Title: EIF3E (Eukaryotic translation initiation factor 3 subunit E), Sus scrofa

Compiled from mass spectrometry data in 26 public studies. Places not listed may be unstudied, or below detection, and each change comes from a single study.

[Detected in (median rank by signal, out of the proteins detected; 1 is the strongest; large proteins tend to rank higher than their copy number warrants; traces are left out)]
liver  #650 of 5600 (1 study)
pancreatic ductal organoids  #830 of 8300 (1 study)
anterior pituitary cells  #760 of 6400 (1 study)
pancreas  #770 of 6500 (2 studies, 740 to 810)
pituitary gland  #890 of 6400 (1 study)
duodenum  #680 of 3500 (1 study)
peripheral blood mononuclear cells  #640 of 2800 (1 study)
cecum  #730 of 3500 (1 study)
lung  #870 of 4600 (1 study)
stomach pylorus  #740 of 3000 (1 study)
IPEC-J2 cells  #620 of 2000 (1 study)
kidney  #830 of 3300 (1 study)
endometrium  #1100 of 5100 (1 study)
longissimus dorsi muscle  #1100 of 5100 (1 study)
jejunum  #980 of 3500 (1 study)
IPEC-J2 cells (Sus scrofa with Salmonella enterica)  #800 of 2100 (1 study)
lung lower lobe  #1000 of 3200 (1 study)
airway leukocytes  #880 of 2400 (1 study)
breast  #840 of 2200 (1 study)
distal colon  #1000 of 3200 (1 study)
lung upper lobe  #990 of 2900 (1 study)
artery  #880 of 2100 (1 study)
proximal colon  #1200 of 3500 (1 study)
ileum  #1200 of 3300 (1 study)
lung  #1300 of 4200 (2 studies, 1000 to 1700)
skeletal muscle  #1200 of 3000 (1 study)
left atrium  #1600 of 5200 (1 study)
left ventricle  #1500 of 5000 (1 study)
right atrium  #1600 of 5200 (1 study)
small intestine submucosa  #910 of 1300 (1 study)
cerebral cortex  #1700 of 4600 (1 study)
granulosa cells  #1600 of 3700 (2 studies, 1200 to 1900)
stomach fundus  #1200 of 2400 (1 study)
caudate nucleus  #1900 of 5100 (1 study)
vocal fold  #1000 of 1600 (1 study)
right ventricle  #2000 of 5000 (1 study)
heart  #1600 of 2400 (1 study)
heart left ventricle  #2100 of 3500 (1 study)

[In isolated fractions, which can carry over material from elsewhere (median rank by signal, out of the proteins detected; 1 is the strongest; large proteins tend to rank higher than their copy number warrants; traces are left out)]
liver, microsomes  #490 of 1800 (1 study)